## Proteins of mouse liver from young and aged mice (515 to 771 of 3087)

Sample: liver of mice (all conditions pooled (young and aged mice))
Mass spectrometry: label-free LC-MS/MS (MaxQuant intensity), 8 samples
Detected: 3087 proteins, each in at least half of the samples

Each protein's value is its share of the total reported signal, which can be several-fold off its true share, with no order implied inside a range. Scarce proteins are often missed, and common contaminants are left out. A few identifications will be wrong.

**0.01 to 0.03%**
Abcc2 – ATP-binding cassette sub-family C member 2 [Q8VI47]
Acad9 – Complex I assembly factor ACAD9, mitochondrial [Q8JZN5]
Acadsb – Short/branched chain specific acyl-CoA dehydrogenase, mitochondrial [Q9DBL1]
Acot1 – Acyl-coenzyme A thioesterase 1 [O55137]
Acss2 – Acetyl-coenzyme A synthetase, cytoplasmic [Q9QXG4]
Actn1 – Alpha-actinin-1 [Q7TPR4]
Actr2 – Actin-related protein 2 [P61161]
Actr3 – Actin-related protein 3 [Q99JY9]
Acy1 – Aminoacylase-1 [Q99JW2]
Acy3 – N-acyl-aromatic-L-amino acid amidohydrolase (carboxylate-forming) [Q91XE4]
Adhfe1 – Hydroxyacid-oxoacid transhydrogenase, mitochondrial [Q8R0N6]
Ak4 – Adenylate kinase 4, mitochondrial [Q9WUR9]
Aldh16a1 – Aldehyde dehydrogenase family 16 member A1 [Q571I9]
Aldh5a1 – Succinate-semialdehyde dehydrogenase, mitochondrial [Q8BWF0]
Anpep – Aminopeptidase N [P97449]
Anxa4 – Annexin A4 [P97429]
Ap2a2 – AP-2 complex subunit alpha-2 [P17427]
Apeh – Acylamino-acid-releasing enzyme [Q8R146]
Arcn1 – Coatomer subunit delta [Q5XJY5]
Arf3/Arf1/Arf2 – ADP-ribosylation factor 3 [P61205]
Atic – Bifunctional purine biosynthesis protein ATIC [Q9CWJ9]
Atp11c – Phospholipid-transporting ATPase 11C [Q9QZW0]
Atp2a2 – Sarcoplasmic/endoplasmic reticulum calcium ATPase 2 [O55143]
Atp5mg – ATP synthase F(0) complex subunit g, mitochondrial [Q9CPQ8]
Bpnt1 – 3'(2'),5'-bisphosphate nucleotidase 1 [Q9Z0S1]
C4b – Complement C4-B [P01029]
Ca2 – Carbonic anhydrase 2 [P00920]
Cand1 – Cullin-associated NEDD8-dissociated protein 1 [Q6ZQ38]
Cap1 – Adenylyl cyclase-associated protein 1 [P40124]
Capza2 – F-actin-capping protein subunit alpha-2 [P47754]
Ces1c – Carboxylesterase 1C [P23953]
Ces2c – Acylcarnitine hydrolase [Q91WG0]
Chchd3 – MICOS complex subunit Mic19 [Q9CRB9]
Clpp – ATP-dependent Clp protease proteolytic subunit, mitochondrial [O88696]
Cmbl – Carboxymethylenebutenolidase homolog [Q8R1G2]
Cndp2 – Cytosolic non-specific dipeptidase [Q9D1A2]
Copb1 – Coatomer subunit beta [Q9JIF7]
Copg1 – Coatomer subunit gamma-1 [Q9QZE5]
Coq8a – Atypical kinase COQ8A, mitochondrial [Q60936]
Coq9 – Ubiquinone biosynthesis protein COQ9, mitochondrial [Q8K1Z0]
Cpox – Oxygen-dependent coproporphyrinogen-III oxidase, mitochondrial [P36552]
Crot – Peroxisomal carnitine O-octanoyltransferase [Q9DC50]
Ctnna1 – Catenin alpha-1 [P26231]
Ctsb – Cathepsin B [P10605]
Cyp2c23 – Cytochrome P450 2C44 [E9Q5K4]
Cyp2c37 – Cytochrome P450 2C37 [P56654]
Cyp2c40 – Cytochrome P450 2C40 [P56657]
Cyp2c54 – Cytochrome P450 2C54 [Q6XVG2]
Cyp2c70 – Cytochrome P450 2C70 [Q91W64]
Cyp2j5 – Cytochrome P450 2J5 [O54749]
Cyp4a14 – Cytochrome P450 4A14 [O35728]
Ddi2 – Protein DDI1 homolog 2 [A2ADY9]
Ddx1 – ATP-dependent RNA helicase DDX1 [Q91VR5]
Ddx3y – ATP-dependent RNA helicase DDX3Y [Q62095]
Ddx5 – Probable ATP-dependent RNA helicase DDX5 [Q61656]
Decr2 – Peroxisomal 2,4-dienoyl-CoA reductase [(3E)-enoyl-CoA-producing] [Q9WV68]
Dhrs1 – Dehydrogenase/reductase SDR family member 1 [Q99L04]
Dhrs4 – Dehydrogenase/reductase SDR family member 4 [Q99LB2]
Dhx9 – ATP-dependent RNA helicase A [O70133]
Dnaja1 – DnaJ homolog subfamily A member 1 [P63037]
Dnpep – Aspartyl aminopeptidase [Q9Z2W0]
Dpp3 – Dipeptidyl peptidase 3 [Q99KK7]
Dpp4 – Dipeptidyl peptidase 4 [P28843]
Dpysl3 – Dihydropyrimidinase-related protein 3 [Q62188]
Ebp – 3-beta-hydroxysteroid-Delta(8),Delta(7)-isomerase [P70245]
Echdc3 – Enoyl-CoA hydratase domain-containing protein 3, mitochondrial [Q9D7J9]
Eci2 – Enoyl-CoA delta isomerase 2 [Q9WUR2]
Eef1b – Elongation factor 1-beta [O70251]
Ehd3 – EH domain-containing protein 3 [Q9QXY6]
Eif3c – Eukaryotic translation initiation factor 3 subunit C [Q8R1B4]
Eif4g1 – Eukaryotic translation initiation factor 4 gamma 1 [Q6NZJ6]
Eif5a – Eukaryotic translation initiation factor 5A-1 [P63242]
Entpd5 – Ectonucleoside triphosphate diphosphohydrolase 5 [Q9WUZ9]
Eppk1 – Epiplakin [Q8R0W0]
Erp44 – Endoplasmic reticulum resident protein 44 [Q9D1Q6]
Farsa – Phenylalanine--tRNA ligase alpha subunit [Q8C0C7]
Fech – Ferrochelatase, mitochondrial [P22315]
Fkbp3 – Peptidyl-prolyl cis-trans isomerase FKBP3 [Q62446]
Flna – Filamin-A [Q8BTM8]
Fn1 – Fibronectin [P11276]
Galk1 – Galactokinase [Q9R0N0]
Gamt – Guanidinoacetate N-methyltransferase [O35969]
Gc – Vitamin D-binding protein [P21614]
Gcat – 2-amino-3-ketobutyrate coenzyme A ligase, mitochondrial [O88986]
Gck – Hexokinase-4 [P52792]
Gckr – Glucokinase regulatory protein [Q91X44]
Gcn1 – Stalled ribosome sensor GCN1 [E9PVA8]
Gk – Glycerol kinase [Q64516]
Glod4 – Glyoxalase domain-containing protein 4 [Q9CPV4]
Glyctk – Glycerate kinase [Q8QZY2]
Gpt2 – Alanine aminotransferase 2 [Q8BGT5]
Grpel1 – GrpE protein homolog 1, mitochondrial [Q99LP6]
Gss – Glutathione synthetase [P51855]
Gsta1 – Glutathione S-transferase A1 [P13745]
Gsto1 – Glutathione S-transferase omega-1 [O09131]
Gstt2 – Glutathione S-transferase theta-2 [Q61133]
Gys2 – Glycogen [starch] synthase, liver [Q8VCB3]
H1-0 – Histone H1.0 [P10922]
H1-4 – Histone H1.4 [P43274]
H2-D1 – H-2 class I histocompatibility antigen, D-B alpha chain [P01899]
Hao1 – 2-Hydroxyacid oxidase 1 [Q9WU19]
Hint2 – Adenosine 5'-monophosphoramidase HINT2 [Q9D0S9]
Hnrnpl – Heterogeneous nuclear ribonucleoprotein L [Q8R081]
Hnrnpm – Heterogeneous nuclear ribonucleoprotein M [Q9D0E1]
Hp – Haptoglobin [Q61646]
Hpx – Hemopexin [Q91X72]
Hsd17b12 – Very-long-chain 3-oxoacyl-CoA reductase [O70503]
Hsd17b13 – 17-beta-hydroxysteroid dehydrogenase 13 [Q8VCR2]
Hsd17b2 – Estradiol 17-beta-dehydrogenase 2 [P51658]
Hsd17b8 – (3R)-3-hydroxyacyl-CoA dehydrogenase [P50171]
Hsd3b3/Hsd3b2/Hsd3b6 – 3 beta-hydroxysteroid dehydrogenase/Delta 5-->4-isomerase type 3 [P26150]
Iah1 – Isoamyl acetate-hydrolyzing esterase 1 homolog [Q9DB29]
Iars1 – Isoleucine--tRNA ligase, cytoplasmic [Q8BU30]
Iars2 – Isoleucine--tRNA ligase, mitochondrial [Q8BIJ6]
Idh3a – Isocitrate dehydrogenase [NAD] subunit alpha, mitochondrial [Q9D6R2]
Iigp1 – Interferon-inducible GTPase 1 [Q9QZ85]
Isoc2a – Isochorismatase domain-containing protein 2A [P85094]
Kmo – Kynurenine 3-monooxygenase [Q91WN4]
Kpnb1 – Importin subunit beta-1 [P70168]
Kyat1 – Kynurenine--oxoglutarate transaminase 1 [Q8BTY1]
Kyat3 – Kynurenine--oxoglutarate transaminase 3 [Q71RI9]
Lasp1 – LIM and SH3 domain protein 1 [Q61792]
Lgals9 – Galectin-9 [O08573]
Lta4h – Leukotriene A-4 hydrolase [P24527]
Mia3 – Transport and Golgi organization protein 1 homolog [Q8BI84]
Mif – Macrophage migration inhibitory factor [P34884]
Mogs – Mannosyl-oligosaccharide glucosidase [Q80UM7]
Msn – Moesin [P26041]
Mtarc1 – Mitochondrial amidoxime-reducing component 1 [Q9CW42]
Mtatp8 – ATP synthase F(0) complex subunit 8 [P03930]
Mtch2 – Mitochondrial carrier homolog 2 [Q791V5]
Nadk2 – NAD kinase 2, mitochondrial [Q8C5H8]
Naprt – Nicotinate phosphoribosyltransferase [Q8CC86]
Ndufa12 – NADH dehydrogenase [ubiquinone] 1 alpha subcomplex subunit 12 [Q7TMF3]
Ndufa4 – Cytochrome c oxidase subunit NDUFA4 [Q62425]
Ndufa8 – NADH dehydrogenase [ubiquinone] 1 alpha subcomplex subunit 8 [Q9DCJ5]
Ndufa9 – NADH dehydrogenase [ubiquinone] 1 alpha subcomplex subunit 9, mitochondrial [Q9DC69]
Ndufb10 – NADH dehydrogenase [ubiquinone] 1 beta subcomplex subunit 10 [Q9DCS9]
Ndufb4 – NADH dehydrogenase [ubiquinone] 1 beta subcomplex subunit 4 [Q9CQC7]
Ndufb8 – NADH dehydrogenase [ubiquinone] 1 beta subcomplex subunit 8, mitochondrial [Q9D6J5]
Ndufs3 – NADH dehydrogenase [ubiquinone] iron-sulfur protein 3, mitochondrial [Q9DCT2]
Ndufv2 – NADH dehydrogenase [ubiquinone] flavoprotein 2, mitochondrial [Q9D6J6]
Nme1 – Nucleoside diphosphate kinase A [P15532]
Npm1 – Nucleophosmin [Q61937]
Nqo2 – Ribosyldihydronicotinamide dehydrogenase [quinone] [Q9JI75]
Nudt7 – Peroxisomal coenzyme A diphosphatase NUDT7 [Q99P30]
Opa1 – Dynamin-like GTPase OPA1, mitochondrial [P58281]
Pa2g4 – Proliferation-associated protein 2G4 [P50580]
Pcbd1 – Pterin-4-alpha-carbinolamine dehydratase [P61458]
Pcbp1 – Poly(rC)-binding protein 1 [P60335]
Pcyt2 – Ethanolamine-phosphate cytidylyltransferase [Q922E4]
Pdcd6ip – Programmed cell death 6-interacting protein [Q9WU78]
Pdxk – Pyridoxal kinase [Q8K183]
Pdzk1 – Na(+)/H(+) exchange regulatory cofactor NHE-RF3 [Q9JIL4]
Pfn1 – Profilin-1 [P62962]
Pgd – 6-phosphogluconate dehydrogenase, decarboxylating [Q9DCD0]
Pgls – 6-phosphogluconolactonase [Q9CQ60]
Phyh – Phytanoyl-CoA dioxygenase, peroxisomal [O35386]
Pkm – Pyruvate kinase PKM [P52480]
Plpbp – Pyridoxal phosphate homeostasis protein [Q9Z2Y8]
Pls3 – Plastin-3 [Q99K51]
Pm20d1 – N-fatty-acyl-amino acid synthase/hydrolase PM20D1 [Q8C165]
Pon3 – Serum paraoxonase/lactonase 3 [Q62087]
Ppid – Peptidyl-prolyl cis-trans isomerase D [Q9CR16]
Ppp2r1a – Serine/threonine-protein phosphatase 2A 65 kDa regulatory subunit A alpha isoform [Q76MZ3]
Prkcsh – Glucosidase 2 subunit beta [O08795]
Psma2 – Proteasome subunit alpha type-2 [P49722]
Psma3 – Proteasome subunit alpha type-3 [O70435]
Psma5 – Proteasome subunit alpha type-5 [Q9Z2U1]
Psma6 – Proteasome subunit alpha type-6 [Q9QUM9]
Psma7 – Proteasome subunit alpha type-7 [Q9Z2U0]
Psmb1 – Proteasome subunit beta type-1 [O09061]
Psmb2 – Proteasome subunit beta type-2 [Q9R1P3]
Psmb4 – Proteasome subunit beta type-4 [P99026]
Psmc1 – 26S proteasome regulatory subunit 4 [P62192]
Psmc2 – 26S proteasome regulatory subunit 7 [P46471]
Psmc3 – 26S proteasome regulatory subunit 6A [O88685]
Psmc4 – 26S proteasome regulatory subunit 6B [P54775]
Psmc5 – 26S proteasome regulatory subunit 8 [P62196]
Psmc6 – 26S proteasome regulatory subunit 10B [P62334]
Psmd1 – 26S proteasome non-ATPase regulatory subunit 1 [Q3TXS7]
Psmd6 – 26S proteasome non-ATPase regulatory subunit 6 [Q99JI4]
Psmd7 – 26S proteasome non-ATPase regulatory subunit 7 [P26516]
Psme1 – Proteasome activator complex subunit 1 [P97371]
Psme2 – Proteasome activator complex subunit 2 [P97372]
Pter – N-acetyltaurine hydrolase [Q60866]
Ptk2 – Focal adhesion kinase 1 [P34152]
Pura – Transcriptional activator protein Pur-alpha [P42669]
Q91V76 – Ester hydrolase C11orf54 homolog
Qars1 – Glutamine--tRNA ligase [Q8BML9]
Rab11b – Ras-related protein Rab-11B [P46638]
Rab14 – Ras-related protein Rab-14 [Q91V41]
Rab1a – Ras-related protein Rab-1A [P62821]
Rab1b – Ras-related protein Rab-1B [Q9D1G1]
Ran – GTP-binding nuclear protein Ran [P62827]
Reep6 – Receptor expression-enhancing protein 6 [Q9JM62]
Retsat – All-trans-retinol 13,14-reductase [Q64FW2]
Rnh1 – Ribonuclease inhibitor [Q91VI7]
Rpl10/Rpl10l – Large ribosomal subunit protein uL16 [Q6ZWV3]
Rpl14 – Large ribosomal subunit protein eL14 [Q9CR57]
Rpl17 – Large ribosomal subunit protein uL22 [Q9CPR4]
Rpl18 – Large ribosomal subunit protein eL18 [P35980]
Rpl21 – Large ribosomal subunit protein eL21 [O09167]
Rpl24 – Large ribosomal subunit protein eL24 [Q8BP67]
Rpl27a – Large ribosomal subunit protein uL15 [P14115]
Rpl28 – Large ribosomal subunit protein eL28 [P41105]
Rpl29 – Large ribosomal subunit protein eL29 [P47915]
Rpl31 – Large ribosomal subunit protein eL31 [P62900]
Rpl32 – Large ribosomal subunit protein eL32 [P62911]
Rpl35 – Large ribosomal subunit protein uL29 [Q6ZWV7]
Rps12 – Small ribosomal subunit protein eS12 [P63323]
Rps15 – Small ribosomal subunit protein uS19 [P62843]
Rps20 – Small ribosomal subunit protein uS10 [P60867]
Rps25 – Small ribosomal subunit protein eS25 [P62852]
Rps5 – Small ribosomal subunit protein uS7 [P97461]
Rps6 – Small ribosomal subunit protein eS6 [P62754]
Rtcb – RNA-splicing ligase RtcB homolog [Q99LF4]
Sar1b – Small COPII coat GTPase SAR1B [Q9CQC9]
Scrn2 – Secernin-2 [Q8VCA8]
Sec22b – Vesicle-trafficking protein SEC22b [O08547]
Serbp1 – SERPINE1 mRNA-binding protein 1 [Q9CY58]
Serpina1c/Serpina1a – Alpha-1-antitrypsin 1-3 [Q00896]
Serpinc1 – Antithrombin-III [P32261]
Sfpq – Splicing factor, proline- and glutamine-rich [Q8VIJ6]
Shpk – Sedoheptulokinase [Q9D5J6]
Slc25a1 – Tricarboxylate transport protein, mitochondrial [Q8JZU2]
Slc25a15 – Mitochondrial ornithine transporter 1 [Q9WVD5]
Slc25a20 – Mitochondrial carnitine/acylcarnitine carrier protein [Q9Z2Z6]
Slc25a22 – Mitochondrial glutamate carrier 1 [Q9D6M3]
Slco1b2 – Solute carrier organic anion transporter family member 1B2 [Q9JJL3]
Sqor – Sulfide:quinone oxidoreductase, mitochondrial [Q9R112]
Ssr1 – Translocon-associated protein subunit alpha [Q9CY50]
St13 – Hsc70-interacting protein [Q99L47]
Stt3a – Dolichyl-diphosphooligosaccharide--protein glycosyltransferase subunit STT3A [P46978]
Sult1d1 – Sulfotransferase 1 family member D1 [Q3UZZ6]
Sult2a1 – Sulfotransferase 2A1 [P52843]
Tdrd12 – Putative ATP-dependent RNA helicase TDRD12 [Q9CWU0]
Tgm2 – Protein-glutamine gamma-glutamyltransferase 2 [P21981]
Tmem205 – Transmembrane protein 205 [Q91XE8]
Tpp1 – Tripeptidyl-peptidase 1 [O89023]
Tpp2 – Tripeptidyl-peptidase 2 [Q64514]
Tpt1 – Translationally-controlled tumor protein [P63028]
Ttc36 – Tetratricopeptide repeat protein 36 [Q8VBW8]
Ttr – Transthyretin [P07309]
Txn – Thioredoxin [P10639]
Txndc5 – Thioredoxin domain-containing protein 5 [Q91W90]
Txnl1 – Thioredoxin-like protein 1 [Q8CDN6]
Txnrd1 – Thioredoxin reductase 1, cytoplasmic [Q9JMH6]
Uggt1 – UDP-glucose:glycoprotein glucosyltransferase 1 [Q6P5E4]
Ugt3a2 – UDP-glucuronosyltransferase 3A2 [Q8JZZ0]
Uqcrq – Cytochrome b-c1 complex subunit 8 [Q9CQ69]
Usp5 – Ubiquitin carboxyl-terminal hydrolase 5 [P56399]
Vapa – Vesicle-associated membrane protein-associated protein A [Q9WV55]
Vapb – Vesicle-associated membrane protein-associated protein B [Q9QY76]
Wdr1 – WD repeat-containing protein 1 [O88342]
Xylb – Xylulose kinase [Q3TNA1]
Ywhab – 14-3-3 protein beta/alpha [Q9CQV8]